**Protein content of the cecum wall in conventionally raised female C57BL/6J mice [1-222 of 4218]**

Whole cecum was taken from adult female C57BL/6J mice housed under specific-pathogen-free conditions, which carry a normal gut microbiota. The proteins were digested with trypsin and measured by label-free mass spectrometry. The cecum is a blind pouch at the start of the large intestine where much bacterial fermentation takes place. Its wall holds an absorptive and mucus-secreting epithelium on top of layers of smooth muscle.

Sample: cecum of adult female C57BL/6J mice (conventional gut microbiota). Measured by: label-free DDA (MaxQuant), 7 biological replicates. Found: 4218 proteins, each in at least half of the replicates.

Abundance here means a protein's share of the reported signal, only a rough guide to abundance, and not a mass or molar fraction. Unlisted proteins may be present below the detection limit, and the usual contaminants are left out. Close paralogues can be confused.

Rank	Gene name	Name	Amount (%)
1	Myh11	Myosin-11	4.1
2	Alb	Albumin	3.2
3	Actg1	Actin, cytoplasmic 2	3.1
4	Flna	Filamin-A	2.4
5	Ca1	Carbonic anhydrase 1	2
6	Acta2	Actin, aortic smooth muscle	1.8
7	Krt8	Keratin, type II cytoskeletal 8	1.5
8	Krt19	Keratin, type I cytoskeletal 19	1.3
9	Tagln	Transgelin	0.99
10	Des	Desmin	0.94
11	Tpm1	Tropomyosin alpha-1 chain	0.92
12	H4c1	Histone H4	0.89
13	H2bc12/H2bc7/Hist1h2bp/…	Histone H2B type 1-K	0.77
14	Vim	Vimentin	0.72
15	Selenbp1/Selenbp2	Methanethiol oxidase	0.68
16	Hspa8	Heat shock cognate 71 kDa protein	0.67
17	Hmgcs2	Hydroxymethylglutaryl-CoA synthase, mitochondrial	0.65
18	Atp5f1b	ATP synthase F(1) complex catalytic subunit beta, mitochondrial	0.63
19	H2ac12/H2aj/H2ac15/…	Histone H2A type 1-H	0.62
20	Tubb4b	Tubulin beta-4B chain	0.62
21	Gapdh	Glyceraldehyde-3-phosphate dehydrogenase	0.62
22	Hbb-b1	Hemoglobin subunit beta-1	0.6
23	Atp5f1a	ATP synthase F(1) complex subunit alpha, mitochondrial	0.58
24	Cnn1	Calponin-1	0.56
25	Eef1a1	Elongation factor 1-alpha 1	0.54
26	Myl6	Myosin light polypeptide 6	0.53
27	Aldoa	Fructose-bisphosphate aldolase A	0.51
28	H3-5/H3-3a	Histone H3.3C	0.49
29	Tuba1b	Tubulin alpha-1B chain	0.48
30	Myh9	Myosin-9	0.47
31	Prdx6	Peroxiredoxin-6	0.46
32	Papss2	Bifunctional 3'-phosphoadenosine 5'-phosphosulfate synthase 2	0.45
33	Ca2	Carbonic anhydrase 2	0.44
34	Hba	Hemoglobin subunit alpha	0.44
35	Mylk	Myosin light chain kinase, smooth muscle	0.43
36	Pkm	Pyruvate kinase PKM	0.43
37	Ckb	Creatine kinase B-type	0.41
38	Cyp2c55	Cytochrome P450 2C55	0.4
39	Hsp90ab1	Heat shock protein HSP 90-beta	0.4
40	Eno1	Alpha-enolase	0.39
41	Ugdh	UDP-glucose 6-dehydrogenase	0.39
42	Pdia3	Protein disulfide-isomerase A3	0.38
43	Csrp1	Cysteine and glycine-rich protein 1	0.38
44	Lgals4	Galectin-4	0.38
45	Tln1	Talin-1	0.38
46	Actn4	Alpha-actinin-4	0.37
47	Slc25a5	ADP/ATP translocase 2	0.37
48	Anxa2	Annexin A2	0.36
49	Tkt	Transketolase	0.36
50	H1-2	Histone H1.2	0.35
51	Muc2	Mucin-2	0.35
52	Myl9	Myosin regulatory light polypeptide 9	0.34
53	Vcl	Vinculin	0.34
54	Atp1a1	Sodium/potassium-transporting ATPase subunit alpha-1	0.33
55	Ppia	Peptidyl-prolyl cis-trans isomerase A	0.33
56	Col6a1	Collagen alpha-1(VI) chain	0.32
57	Ldha	L-lactate dehydrogenase A chain	0.32
58	Plec	Plectin	0.32
59	Agr2	Anterior gradient protein 2 homolog	0.31
60	Tf	Serotransferrin	0.31
61	Eef2	Elongation factor 2	0.31
62	Prdx1	Peroxiredoxin-1	0.31
63	Aco2	Aconitate hydratase, mitochondrial	0.29
64	Mdh2	Malate dehydrogenase, mitochondrial	0.29
65	P4hb	Protein disulfide-isomerase	0.29
66	Tpm2	Tropomyosin beta chain	0.28
67	Col6a2	Collagen alpha-2(VI) chain	0.28
68	Tpi1	Triosephosphate isomerase	0.28
69	Cltc	Clathrin heavy chain 1	0.27
70	Dstn	Destrin	0.27
71	Cfl1	Cofilin-1	0.27
72	Lmna	Prelamin-A/C	0.27
73	Krt20	Keratin, type I cytoskeletal 20	0.26
74	Hnrnpa2b1	Heterogeneous nuclear ribonucleoproteins A2/B1	0.25
75	Vil1	Villin-1	0.25
76	Aldh1b1	Aldehyde dehydrogenase X, mitochondrial	0.25
77	Hspd1	60 kDa heat shock protein, mitochondrial	0.25
78	Gstm1	Glutathione S-transferase Mu 1	0.23
79	Sptan1	Spectrin alpha chain, non-erythrocytic 1	0.23
80	Actn1	Alpha-actinin-1	0.23
81	Hspa5	Endoplasmic reticulum chaperone BiP	0.23
82	Pfn1	Profilin-1	0.22
83	Aldh2	Aldehyde dehydrogenase, mitochondrial	0.22
84	Fasn	Fatty acid synthase	0.22
85	Gpi	Glucose-6-phosphate isomerase	0.22
86	Flnb	Filamin-B	0.22
87	Sptbn1	Spectrin beta chain, non-erythrocytic 1	0.21
88	Calr	Calreticulin	0.2
89	Hsp90b1	Endoplasmin	0.2
90	Myh14	Myosin-14	0.2
91	Hadha	Trifunctional enzyme subunit alpha, mitochondrial	0.2
92	Pgk1	Phosphoglycerate kinase 1	0.2
93	Ywhaz	14-3-3 protein zeta/delta	0.19
94	Hspg2	Basement membrane-specific heparan sulfate proteoglycan core protein	0.19
95	Calm1	Calmodulin	0.19
96	Maoa	Amine oxidase [flavin-containing] A	0.18
97	Sqor	Sulfide:quinone oxidoreductase, mitochondrial	0.18
98	Acsf2	Medium-chain acyl-CoA ligase ACSF2, mitochondrial	0.18
99	Ethe1	Persulfide dioxygenase ETHE1, mitochondrial	0.18
100	Gstp1/Gstp2	Glutathione S-transferase P 1	0.17
101	Gdi2	Rab GDP dissociation inhibitor beta	0.17
102	Lgals3	Galectin-3	0.17
103	Hnrnpa3	Heterogeneous nuclear ribonucleoprotein A3	0.17
104	Ca3	Carbonic anhydrase 3	0.17
105	Vcp	Transitional endoplasmic reticulum ATPase	0.17
106	Aldh1a1	Aldehyde dehydrogenase 1A1	0.17
107	Sdha	Succinate dehydrogenase [ubiquinone] flavoprotein subunit, mitochondrial	0.16
108	Ywhae	14-3-3 protein epsilon	0.16
109	Uqcrc2	Cytochrome b-c1 complex subunit 2, mitochondrial	0.16
110	Lgals1	Galectin-1	0.16
111	Cdh17	Cadherin-17	0.16
112	Idh1	Isocitrate dehydrogenase [NADP] cytoplasmic	0.16
113	Rps27a	Ubiquitin-ribosomal protein eS31 fusion protein	0.16
114	Mvp	Major vault protein	0.15
115	Mpst	3-mercaptopyruvate sulfurtransferase	0.15
116	Hnrnpu	Heterogeneous nuclear ribonucleoprotein U	0.15
117	Uqcrc1	Cytochrome b-c1 complex subunit 1, mitochondrial	0.15
118	Hmgb1	High mobility group protein B1	0.15
119	Hspa9	Stress-70 protein, mitochondrial	0.15
120	Flnc	Filamin-C	0.15
121	Wdr1	WD repeat-containing protein 1	0.14
122	Hnrnpk	Heterogeneous nuclear ribonucleoprotein K	0.14
123	Cbr1	Carbonyl reductase [NADPH] 1	0.14
124	Mdh1	Malate dehydrogenase, cytoplasmic	0.14
125	Txn	Thioredoxin	0.14
126	Krt18	Keratin, type I cytoskeletal 18	0.14
127	Lum	Lumican	0.14
128	Ckmt1	Creatine kinase U-type, mitochondrial	0.14
129	Cox5a	Cytochrome c oxidase subunit 5A, mitochondrial	0.14
130	Fhl1	Four and a half LIM domains protein 1	0.14
131	Sult1a1	Sulfotransferase 1A1	0.13
132	Ogdh	2-oxoglutarate dehydrogenase complex component E1	0.13
133	Pdlim3	PDZ and LIM domain protein 3	0.13
134	Synm	Synemin	0.13
135	Etfa	Electron transfer flavoprotein subunit alpha, mitochondrial	0.13
136	Cox4i1	Cytochrome c oxidase subunit 4 isoform 1, mitochondrial	0.12
137	Lpp	Lipoma-preferred partner homolog	0.12
138	Tgm2	Protein-glutamine gamma-glutamyltransferase 2	0.12
139	Postn	Periostin	0.12
140	Hadh	Hydroxyacyl-coenzyme A dehydrogenase, mitochondrial	0.12
141	Anxa6	Annexin A6	0.12
142	Pebp1	Phosphatidylethanolamine-binding protein 1	0.12
143	Fn1	Fibronectin	0.12
144	Tufm	Elongation factor Tu, mitochondrial	0.12
145	Akr1c13	Aldo-keto reductase family 1 member C13	0.12
146	Tmsb4x	Thymosin beta-4	0.12
147	Cap1	Adenylyl cyclase-associated protein 1	0.12
148	Fabp6	Gastrotropin	0.12
149	Rpl4	Large ribosomal subunit protein uL4	0.12
150	Dync1h1	Cytoplasmic dynein 1 heavy chain 1	0.12
151	Uba1	Ubiquitin-like modifier-activating enzyme 1	0.12
152	Ces1d	Carboxylesterase 1D	0.11
153	Rpsa	Small ribosomal subunit protein uS2	0.11
154	Acaa2	3-ketoacyl-CoA thiolase, mitochondrial	0.11
155	Coro1c	Coronin-1C	0.11
156	Crip1	Cysteine-rich protein 1	0.11
157	Zg16	Zymogen granule membrane protein 16	0.11
158	Atp1b1	Sodium/potassium-transporting ATPase subunit beta-1	0.11
159	Got2	Aspartate aminotransferase, mitochondrial	0.11
160	Arhgdia	Rho GDP-dissociation inhibitor 1	0.11
161	Mtco2	Cytochrome c oxidase subunit 2	0.11
162	Dcn	Decorin	0.11
163	Pls1	Plastin-1	0.11
164	Sod1	Superoxide dismutase [Cu-Zn]	0.11
165	H1-0	Histone H1.0	0.11
166	Vdac1	Non-selective voltage-gated ion channel VDAC1	0.11
167	Pgm5	Phosphoglucomutase-like protein 5	0.11
168	H1-4	Histone H1.4	0.11
169	Aoc3	Amine oxidase [copper-containing] 3	0.11
170	Rpl3	Large ribosomal subunit protein uL3	0.1
171	Acads	Short-chain specific acyl-CoA dehydrogenase, mitochondrial	0.1
172	Cox6a1	Cytochrome c oxidase subunit 6A1, mitochondrial	0.1
173	Ugt1a7	UDP-glucuronosyltransferase 1A7	0.1
174	Actr3	Actin-related protein 3	0.1
175	Pgd	6-phosphogluconate dehydrogenase, decarboxylating	0.1
176	Cs	Citrate synthase, mitochondrial	0.1
177	Gsn	Gelsolin	0.1
178	Pgam1	Phosphoglycerate mutase 1	0.1
179	Ahcy	Adenosylhomocysteinase	0.1
180	Tagln2	Transgelin-2	0.1
181	Taldo1	Transaldolase	0.1
182	Hspb1	Heat shock protein beta-1	0.1
183	Cavin1	Caveolae-associated protein 1	0.099
184	Ces2c	Acylcarnitine hydrolase	0.099
185	Hsp90aa1	Heat shock protein HSP 90-alpha	0.098
186	Rps4x	Small ribosomal subunit protein eS4	0.098
187	Ces2e	Pyrethroid hydrolase Ces2e	0.098
188	Ces1	Liver carboxylesterase 1	0.098
189	Anxa4	Annexin A4	0.096
190	Atp5pd	ATP synthase peripheral stalk subunit d, mitochondrial	0.096
191	Sult1d1	Sulfotransferase 1 family member D1	0.096
192	Vdac2	Non-selective voltage-gated ion channel VDAC2	0.096
193	Atp5po	ATP synthase peripheral stalk subunit OSCP, mitochondrial	0.095
194	Idh2	Isocitrate dehydrogenase [NADP], mitochondrial	0.094
195	Iqgap1	Ras GTPase-activating-like protein IQGAP1	0.094
196	Ctnna1	Catenin alpha-1	0.093
197	Cmpk1	UMP-CMP kinase	0.092
198	Pdlim1	PDZ and LIM domain protein 1	0.092
199	Rpl6	Large ribosomal subunit protein eL6	0.091
200	Cycs	Cytochrome c, somatic	0.091
201	Dpysl2	Dihydropyrimidinase-related protein 2	0.091
202	Rpl7	Large ribosomal subunit protein uL30	0.091
203	Gfpt1	Glutamine--fructose-6-phosphate aminotransferase [isomerizing] 1	0.09
204	Serpinb1a	Leukocyte elastase inhibitor A	0.09
205	Rack1	Small ribosomal subunit protein RACK1	0.089
206	Hadhb	Trifunctional enzyme subunit beta, mitochondrial	0.088
207	Rrbp1	Ribosome-binding protein 1	0.088
208	Lamc1	Laminin subunit gamma-1	0.087
209	Gsto1	Glutathione S-transferase omega-1	0.087
210	H1-5	Histone H1.5	0.087
211	Etfb	Electron transfer flavoprotein subunit beta	0.087
212	Glud1	Glutamate dehydrogenase 1, mitochondrial	0.087
213	Fabp4	Fatty acid-binding protein, adipocyte	0.086
214	Fh	Fumarate hydratase, mitochondrial	0.086
215	Gmds	GDP-mannose 4,6 dehydratase	0.085
216	Rps8	Small ribosomal subunit protein eS8	0.085
217	Cox6b1	Cytochrome c oxidase subunit 6B1	0.085
218	Rpl7a	Large ribosomal subunit protein eL8	0.085
219	Eif4a1	Eukaryotic initiation factor 4A-I	0.084
220	Prdx2	Peroxiredoxin-2	0.083
221	Epcam	Epithelial cell adhesion molecule	0.083
222	Rps3a	Small ribosomal subunit protein eS1	0.083

Smooth-muscle contractile proteins lead the list, among them myosin-11, smooth-muscle actin, desmin, transgelin and calponin-1. Epithelial markers rank high as well, including keratins 8 and 19, carbonic anhydrase 1, galectin-4 and the goblet-cell mucin Muc2. Albumin and haemoglobin come from blood held in the tissue. Values are each protein's share of the total measured signal, not absolute amounts.